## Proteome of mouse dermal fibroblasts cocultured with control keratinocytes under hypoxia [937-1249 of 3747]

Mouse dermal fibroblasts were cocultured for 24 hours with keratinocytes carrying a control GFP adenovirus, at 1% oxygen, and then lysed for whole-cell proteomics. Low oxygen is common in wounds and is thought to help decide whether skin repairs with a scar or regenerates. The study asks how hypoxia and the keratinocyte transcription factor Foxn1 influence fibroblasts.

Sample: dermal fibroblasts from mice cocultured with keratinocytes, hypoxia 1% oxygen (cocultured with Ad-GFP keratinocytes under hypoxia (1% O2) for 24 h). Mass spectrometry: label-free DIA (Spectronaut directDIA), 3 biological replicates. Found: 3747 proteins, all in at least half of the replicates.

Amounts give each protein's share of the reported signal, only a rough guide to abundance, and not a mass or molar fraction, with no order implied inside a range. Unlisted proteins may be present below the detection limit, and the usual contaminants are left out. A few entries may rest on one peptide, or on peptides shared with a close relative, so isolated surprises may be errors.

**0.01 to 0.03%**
Abcf2, ATP-binding cassette sub-family F member 2
Acaa2, 3-ketoacyl-CoA thiolase, mitochondrial
Acadvl, Very long-chain specific acyl-CoA dehydrogenase, mitochondrial
Acat1, Acetyl-CoA acetyltransferase, mitochondrial
Acly, ATP-citrate synthase
Acot9, Acyl-coenzyme A thioesterase 9, mitochondrial
Add1, Alpha-adducin
Adh1, Alcohol dehydrogenase 1
Adprh, ADP-ribosylhydrolase ARH1
Aga, N(4)-(beta-N-acetylglucosaminyl)-L-asparaginase
Ahcyl1, S-adenosylhomocysteine hydrolase-like protein 1
Ahsa1, Activator of 90 kDa heat shock protein ATPase homolog 1
Aimp2, Aminoacyl tRNA synthase complex-interacting multifunctional protein 2
Ak3, GTP:AMP phosphotransferase AK3, mitochondrial
Aldh3a2, Aldehyde dehydrogenase family 3 member A2
Aldh9a1, 4-trimethylaminobutyraldehyde dehydrogenase
Anxa11, Annexin A11
Apex1, DNA repair nuclease/redox regulator APEX1
Arf6, ADP-ribosylation factor 6
Arhgdib, Rho GDP-dissociation inhibitor 2
Arl3, ADP-ribosylation factor-like protein 3
Arpp19, cAMP-regulated phosphoprotein 19
Atl3, Atlastin-3
Atp1b3, Sodium/potassium-transporting ATPase subunit beta-3
Atp5if1, ATPase inhibitor, mitochondrial
Atp5mg, ATP synthase F(0) complex subunit g, mitochondrial
Atp6v1e1, V-type proton ATPase subunit E 1
Bcap31, B-cell receptor-associated protein 31
Bcat1, Branched-chain-amino-acid aminotransferase, cytosolic
Blmh, Bleomycin hydrolase
Blvra, Biliverdin reductase A
Bri3bp, BRI3-binding protein
Btf3, Transcription factor BTF3
Bub3, Mitotic checkpoint protein BUB3
Cacybp, Calcyclin-binding protein
Camk2d, Calcium/calmodulin-dependent protein kinase type II subunit delta
Cbx3, Chromobox protein homolog 3
Cd63, CD63 antigen
Cdk17, Cyclin-dependent kinase 17
Chchd2, Coiled-coil-helix-coiled-coil-helix domain-containing protein 2
Chmp2a, Charged multivesicular body protein 2a
Copz1, Coatomer subunit zeta-1
Coq6, Ubiquinone biosynthesis monooxygenase COQ6, mitochondrial
Cotl1, Coactosin-like protein
Cox5a, Cytochrome c oxidase subunit 5A, mitochondrial
Cr1l, Complement component receptor 1-like protein
Cracd, Capping protein-inhibiting regulator of actin dynamics
Crk, Adapter molecule crk
Cryab, Alpha-crystallin B chain
Ctbp1, C-terminal-binding protein 1
Ctnnb1, Catenin beta-1
Ctps1, CTP synthase 1
Ctsh, Pro-cathepsin H
Ctsk, Cathepsin K
Cyb5r1, NADH-cytochrome b5 reductase 1
Cycs, Cytochrome c, somatic
Cyfip1, Cytoplasmic FMR1-interacting protein 1
Dad1, Dolichyl-diphosphooligosaccharide--protein glycosyltransferase subunit DAD1
Dbnl, Drebrin-like protein
Ddb1, DNA damage-binding protein 1
Ddx6, Probable ATP-dependent RNA helicase DDX6
Decr1, 2,4-dienoyl-CoA reductase [(3E)-enoyl-CoA-producing], mitochondrial
Denr, Density-regulated protein
Dhx15, ATP-dependent RNA helicase DHX15
Dlg1, Disks large homolog 1
Dnajb11, DnaJ homolog subfamily B member 11
Dnajb4, DnaJ homolog subfamily B member 4
Dnajc10, DnaJ homolog subfamily C member 10
Dpep1, Dipeptidase 1
Dync1i2, Cytoplasmic dynein 1 intermediate chain 2
Dync1li2, Cytoplasmic dynein 1 light intermediate chain 2
Dynll2, Dynein light chain 2, cytoplasmic
Eif1, Eukaryotic translation initiation factor 1
Eif1ax, Eukaryotic translation initiation factor 1A, X-chromosomal
Eif3d, Eukaryotic translation initiation factor 3 subunit D
Eif3j1, Eukaryotic translation initiation factor 3 subunit J-A
Eif3k, Eukaryotic translation initiation factor 3 subunit K
Eif4g2, Eukaryotic translation initiation factor 4 gamma 2
Eif5, Eukaryotic translation initiation factor 5
Elob, Elongin-B
Eloc, Elongin-C
Emb, Embigin
Fam114a1, Protein Noxp20
Farsb, Phenylalanine--tRNA ligase beta subunit
Fkbp11, Peptidyl-prolyl cis-trans isomerase FKBP11
Fkbp2, Peptidyl-prolyl cis-trans isomerase FKBP2
Fkbp3, Peptidyl-prolyl cis-trans isomerase FKBP3
Fkbp4, Peptidyl-prolyl cis-trans isomerase FKBP4
Flii, Protein flightless-1 homolog
Fndc3b, Fibronectin type III domain-containing protein 3B
Fxr1, RNA-binding protein FXR1
Fzd2, Frizzled-2
G3bp2, Ras GTPase-activating protein-binding protein 2
Gaa, Lysosomal alpha-glucosidase
Gba1, Lysosomal acid glucosylceramidase
Gclm, Glutamate--cysteine ligase regulatory subunit
Gdi1, Rab GDP dissociation inhibitor alpha
Gfpt1, Glutamine--fructose-6-phosphate aminotransferase [isomerizing] 1
Ghitm, Growth hormone-inducible transmembrane protein
Glb1, Beta-galactosidase
Gna11, Guanine nucleotide-binding protein subunit alpha-11
Gnai3, Guanine nucleotide-binding protein G(i) subunit alpha-3
Gopc, Golgi-associated PDZ and coiled-coil motif-containing protein
Gpc4, Glypican-4
Gps1, COP9 signalosome complex subunit 1
Gpx8, Probable glutathione peroxidase 8
Gstm5, Glutathione S-transferase Mu 5
Gtf2i, General transcription factor II-I
Gys1, Glycogen [starch] synthase, muscle
H2-L, H-2 class I histocompatibility antigen, L-D alpha chain
H2ac20/Hist2h2aa1, Histone H2A type 2-C
H6pd, GDH/6PGL endoplasmic bifunctional protein
Hadh, Hydroxyacyl-coenzyme A dehydrogenase, mitochondrial
Hars1, Histidine--tRNA ligase, cytoplasmic
Hdac1, Histone deacetylase 1
Hexa, Beta-hexosaminidase subunit alpha
Higd1a, HIG1 domain family member 1A, mitochondrial
Hmga2, High mobility group protein HMGI-C
Hmgb2, High mobility group protein B2
Hprt1, Hypoxanthine-guanine phosphoribosyltransferase
Hspa4l, Heat shock 70 kDa protein 4L
Hspg2, Basement membrane-specific heparan sulfate proteoglycan core protein
Ilf3, Interleukin enhancer-binding factor 3
Impa1, Inositol monophosphatase 1
Inf2, Inverted formin-2
Ipo7, Importin-7
Itga1, Integrin alpha-1
Itpa, Inosine triphosphate pyrophosphatase
Kank2, KN motif and ankyrin repeat domain-containing protein 2
Kdelr3, ER lumen protein-retaining receptor 3
Kpna4, Importin subunit alpha-3
Lap3, Cytosol aminopeptidase
Lgmn, Legumain
Lims2, LIM and senescent cell antigen-like-containing domain protein 2
Lonp1, Lon protease homolog, mitochondrial
Loxl2, Lysyl oxidase homolog 2
Lrpap1, Alpha-2-macroglobulin receptor-associated protein
Lsm4, U6 snRNA-associated Sm-like protein LSm4
Lsm8, U6 snRNA-associated Sm-like protein LSm8
Luc7l, Putative RNA-binding protein Luc7-like 1
Maoa, Amine oxidase [flavin-containing] A
Map1lc3b, Microtubule-associated protein 1 light chain 3 beta
Map1s, Microtubule-associated protein 1S
Map2k2, Dual specificity mitogen-activated protein kinase kinase 2
Marcksl1, MARCKS-related protein
Mcam, Cell surface glycoprotein MUC18
Mesd, LRP chaperone MESD
Mprip, Myosin phosphatase Rho-interacting protein
Mrpl53, Large ribosomal subunit protein mL53
Msrb3, Methionine-R-sulfoxide reductase B3, mitochondrial
Mtch2, Mitochondrial carrier homolog 2
Mtdh, Protein LYRIC
Mthfd1, C-1-tetrahydrofolate synthase, cytoplasmic
Mycbp2, E3 ubiquitin-protein ligase MYCBP2
Myef2, Myelin expression factor 2
Myh14, Myosin-14
Myo1b, Unconventional myosin-Ib
Naa15, N-alpha-acetyltransferase 15, NatA auxiliary subunit
Naga, Alpha-N-acetylgalactosaminidase
Nagk, N-acetyl-D-glucosamine kinase
Nap1l4, Nucleosome assembly protein 1-like 4
Ncam1, Neural cell adhesion molecule 1
Ndufa10, NADH dehydrogenase [ubiquinone] 1 alpha subcomplex subunit 10, mitochondrial
Ndufa13, NADH dehydrogenase [ubiquinone] 1 alpha subcomplex subunit 13
Ndufa8, NADH dehydrogenase [ubiquinone] 1 alpha subcomplex subunit 8
Ndufb6, NADH dehydrogenase [ubiquinone] 1 beta subcomplex subunit 6
Ndufb9, NADH dehydrogenase [ubiquinone] 1 beta subcomplex subunit 9
Ndufs1, NADH-ubiquinone oxidoreductase 75 kDa subunit, mitochondrial
Ndufs3, NADH dehydrogenase [ubiquinone] iron-sulfur protein 3, mitochondrial
Nexn, Nexilin
Niban1, Protein Niban 1
Nnt, NAD(P) transhydrogenase, mitochondrial
Nomo1, BOS complex subunit NOMO1
Nop56, Nucleolar protein 56
Nop58, Nucleolar protein 58
Npepps, Puromycin-sensitive aminopeptidase
Nptn, Neuroplastin
Nradd, Death domain-containing membrane protein NRADD
Nras, GTPase NRas
Nsf, Vesicle-fusing ATPase
Nucks1, Nuclear ubiquitous casein and cyclin-dependent kinase substrate 1
Nudcd2, NudC domain-containing protein 2
Nudt21, Cleavage and polyadenylation specificity factor subunit 5
Nup93, Nuclear pore complex protein Nup93
Nutf2, Nuclear transport factor 2
Ola1, Obg-like ATPase 1
Otub1, Ubiquitin thioesterase OTUB1
P3h3, Prolyl 3-hydroxylase 3
Pak2, Serine/threonine-protein kinase PAK 2
Pcnp, PEST proteolytic signal-containing nuclear protein
Pcyox1, Prenylcysteine oxidase 1
Pdap1, 28 kDa heat- and acid-stable phosphoprotein
Pdcd6, Programmed cell death protein 6
Pdgfra, Platelet-derived growth factor receptor alpha
Pdgfrb, Platelet-derived growth factor receptor beta
Pdlim4, PDZ and LIM domain protein 4
Pgls, 6-phosphogluconolactonase
Pgrmc2, Membrane-associated progesterone receptor component 2
Pitpna, Phosphatidylinositol transfer protein alpha isoform
Pld3, 5'-3' exonuclease PLD3
Plin2, Perilipin-2
Plin3, Perilipin-3
Pmm2, Phosphomannomutase 2
Pon3, Serum paraoxonase/lactonase 3
Ppme1, Protein phosphatase methylesterase 1
Ppp1ca, Serine/threonine-protein phosphatase PP1-alpha catalytic subunit
Ppp1r12a, Protein phosphatase 1 regulatory subunit 12A
Ppp1r14a, Protein phosphatase 1 regulatory subunit 14A
Ppp1r18, Phostensin
Ppp2r2a, Serine/threonine-protein phosphatase 2A 55 kDa regulatory subunit B alpha isoform
Praf2, PRA1 family protein 2
Prnp, Major prion protein
Prps1, Ribose-phosphate pyrophosphokinase 1
Prrc1, Protein PRRC1
Prss23, Serine protease 23
Psap, Prosaposin
Psmb8, Proteasome subunit beta type-8
Psmd1, 26S proteasome non-ATPase regulatory subunit 1
Psmd5, 26S proteasome non-ATPase regulatory subunit 5
Psmd9, 26S proteasome non-ATPase regulatory subunit 9
Psme2, Proteasome activator complex subunit 2
Psme4, Proteasome activator complex subunit 4
Psph, Phosphoserine phosphatase
Ptges, Prostaglandin E synthase
Ptpa, Serine/threonine-protein phosphatase 2A activator
Puf60, Poly(U)-binding-splicing factor PUF60
Pura, Transcriptional activator protein Pur-alpha
Rab21, Ras-related protein Rab-21
Rbm39, RNA-binding protein 39
Rbm8a, RNA-binding protein 8A
Rbms1, RNA-binding motif, single-stranded-interacting protein 1
Rbmxl1, RNA binding motif protein, X-linked-like-1
Rcc1, Regulator of chromosome condensation
Rexo2, Oligoribonuclease, mitochondrial
Rhog, Rho-related GTP-binding protein RhoG
Rnps1, RNA-binding protein with serine-rich domain 1
Rock2, Rho-associated protein kinase 2
Rps27, Small ribosomal subunit protein eS27
Rras2, Ras-related protein R-Ras2
Rtn3, Reticulon-3
Ruvbl1, RuvB-like 1
Ruvbl2, RuvB-like 2
S100a10, Protein S100-A10
Saa3, Serum amyloid A-3 protein
Sacm1l, Phosphatidylinositol-3-phosphatase SAC1
Sae1, SUMO-activating enzyme subunit 1
Sar1a, Small COPII coat GTPase SAR1A
Scarb2, Lysosome membrane protein 2
Scpep1, Retinoid-inducible serine carboxypeptidase
Sec23ip, SEC23-interacting protein
Sec63, Translocation protein SEC63 homolog
Septin8, Septin-8
Serpina3n, Serine protease inhibitor A3N
Sf3b1, Splicing factor 3B subunit 1
Sgpl1, Sphingosine-1-phosphate lyase 1
Slc25a11, Mitochondrial 2-oxoglutarate/malate carrier protein
Slc66a3, Solute carrier family 66 member 3
Slc7a5, Large neutral amino acids transporter small subunit 1
Snrpa1, U2 small nuclear ribonucleoprotein A'
Snrpb2, U2 small nuclear ribonucleoprotein B''
Snrpc, U1 small nuclear ribonucleoprotein C
Snrpf, Small nuclear ribonucleoprotein F
Snx12, Sorting nexin-12
Snx2, Sorting nexin-2
Snx6, Sorting nexin-6
Spcs2, Signal peptidase complex subunit 2
Sqor, Sulfide:quinone oxidoreductase, mitochondrial
Srprb, Signal recognition particle receptor subunit beta
Srsf6, Serine/arginine-rich splicing factor 6
Strap, Serine-threonine kinase receptor-associated protein
Stx12, Syntaxin-12
Sub1, Activated RNA polymerase II transcriptional coactivator p15
Susd2, Sushi domain-containing protein 2
Sypl1, Synaptophysin-like protein 1
Tapbp, Tapasin
Tcea1, Transcription elongation factor A protein 1
Tecr, Very-long-chain enoyl-CoA reductase
Thbs2, Thrombospondin-2
Tial1, Nucleolysin TIAR
Tln2, Talin-2
Tmco1, Calcium load-activated calcium channel
Tmed5, Transmembrane emp24 domain-containing protein 5
Tmem258, Dolichyl-diphosphooligosaccharide--protein glycosyltransferase subunit TMEM258
Tmem33, Transmembrane protein 33
Tnc, Tenascin
Tnks1bp1, 182 kDa tankyrase-1-binding protein
Tns3, Tensin-3
Tomm40, Mitochondrial import receptor subunit TOM40 homolog
Tpbg, Trophoblast glycoprotein
Tpp2, Tripeptidyl-peptidase 2
Tra2b, Transformer-2 protein homolog beta
Ttll12, Tubulin--tyrosine ligase-like protein 12
Tuba1c, Tubulin alpha-1C chain
Twf2, Twinfilin-2
Txndc12, Thioredoxin domain-containing protein 12
Uap1l1, UDP-N-acetylhexosamine pyrophosphorylase-like protein 1
Uba2, SUMO-activating enzyme subunit 2
Ubap2l, Ubiquitin-associated protein 2-like
Ube2v1, Ubiquitin-conjugating enzyme E2 variant 1
Uqcr10, Cytochrome b-c1 complex subunit 9
Uqcrq, Cytochrome b-c1 complex subunit 8
Vamp3, Vesicle-associated membrane protein 3
Vapb, Vesicle-associated membrane protein-associated protein B
Vars1, Valine--tRNA ligase
Vcam1, Vascular cell adhesion protein 1
Vps26a, Vacuolar protein sorting-associated protein 26A
Vps29, Vacuolar protein sorting-associated protein 29
Wfs1, Wolframin
Xdh, Xanthine dehydrogenase/oxidase
Xpo1, Exportin-1
Zbtb17, Zinc finger and BTB domain-containing protein 17
Zc3hav1, Zinc finger CCCH-type antiviral protein 1
Zmpste24, CAAX prenyl protease 1 homolog